**TMEM44 Transmembrane protein 44 in Homo sapiens**

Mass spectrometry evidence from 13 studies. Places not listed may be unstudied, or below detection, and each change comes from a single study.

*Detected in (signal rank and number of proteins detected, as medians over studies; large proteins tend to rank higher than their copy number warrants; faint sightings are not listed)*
- liver endothelial cells [no. 5400 of 8400 (1 study)]
- blood outgrowth endothelial cells [no. 5500 of 8300 (1 study)]
- cardiac endothelial cells [no. 5800 of 8400 (1 study)]
- kidney endothelial cells [no. 5900 of 8500 (1 study)]
- lung endothelial cells [no. 6000 of 8500 (1 study)]
- HCT116 cells [no. 7500 of 11000 (1 study)]

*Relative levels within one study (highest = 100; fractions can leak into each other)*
- fractions of MDA-MB-231 cells: small extracellular vesicles 100, blebbisomes 61, motile vesicles 46, large extracellular vesicles 36

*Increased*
- human HCC827 lung adenocarcinoma cells | gefitinib-resistant HCC827/GR vs parental HCC827 | quantified only in GR resistant (n=3)
- human HMC3 microglial cells | narciclasine (24 h) vs DMSO | 1.7x (n=3)
- human HMC3 microglial cells | Torin2 (24 h) vs DMSO | 3.5x (n=3)
- lysosomes isolated by Lyso-IP from human K562 CRISPRi cells (total lysosomal extract) | MYLIP knockdown vs non-targeting control | 1.5x (n=3)
- lysosomes isolated by Lyso-IP from human K562 CRISPRi cells (total lysosomal extract) | ATP6V1E1 knockdown vs non-targeting control | 2.2x (n=3)

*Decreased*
- proliferative early-passage human IMR90 lung fibroblasts | Inflachromene (5 days) vs untreated | 1.6x (n=3)
- human PSN1 pancreatic cancer cells | JNJ-64619178 plus indisulam (96 h) vs DMSO | 3.8x (n=8)

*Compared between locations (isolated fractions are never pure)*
- extracellular vesicles from human MDA-MB-231 breast cancer cells | MoVes vs small EVs | 2x lower (n=3)
- human neural stem cells | nucleus vs whole cell input | quantified only in whole cell input (n=4)
- human neural stem cells | nucleus vs cytosol | quantified only in cytosol (n=4)

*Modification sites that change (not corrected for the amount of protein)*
- S333 phosphorylation (Q2T9K0): human ML-1 cells | 10% serum (10 min) vs untreated | 1.7x lower (n=4)
- S472 phosphorylation (Q2T9K0): human NCI-H358 lung cancer cells | MRTX1257 (72 h) vs DMSO | 1.7x higher (n=4)
- S472 phosphorylation (Q2T9K0): human RPE-1 retinal pigment epithelial cells | kinase-dead DYRK1A(K188R)-SFB vs wild-type DYRK1A-SFB overexpression | 1.4x lower (n=4)
- S472 phosphorylation (Q2T9K0): human SW-480 colorectal adenocarcinoma cells | LB-100 (4 µM, 12 h) vs untreated | 2.1x lower (n=4)